Title: PRM8, Pheromone-regulated membrane protein 8, Saccharomyces cerevisiae [P53174]

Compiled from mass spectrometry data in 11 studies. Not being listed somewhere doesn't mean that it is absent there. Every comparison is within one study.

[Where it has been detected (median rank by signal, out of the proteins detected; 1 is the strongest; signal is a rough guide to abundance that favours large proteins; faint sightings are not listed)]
* cultured cells  #2700 of 4100 (6 studies, 1700 to 3900)

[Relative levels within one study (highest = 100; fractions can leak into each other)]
* fractions of cultured cells: ER membranes, Rtn1 immunoisolation 100, carbonate-washed membranes 22, crude membranes 9, whole 3

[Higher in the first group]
* Saccharomyces cerevisiae cells grown in synthetic complete glucose medium; ups1Δ vs wild type: 1.9x (n=4)
* Saccharomyces cerevisiae BY4741 cells; 2 h glycerol at 37°C vs glucose, wild type: 4.4x (n=4)
* whole-cell homogenate of Saccharomyces cerevisiae (strain SSY122) cells grown in SCD medium; 8 mM DTT (2 h) vs untreated: 4.1x (n=3)
* whole-cell homogenate of Saccharomyces cerevisiae (strain SSY122) cells grown in SCD medium; 2 ug/ml tunicamycin (3 h) vs untreated: 5x (n=3)
* mitochondria isolated from Saccharomyces cerevisiae YPH499 cells; 37 °C vs 23 °C in wild type: 2x (n=4)

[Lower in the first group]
* Saccharomyces cerevisiae cells; 2 h recovery vs YPE growth, wild type: 1.7x (n=3)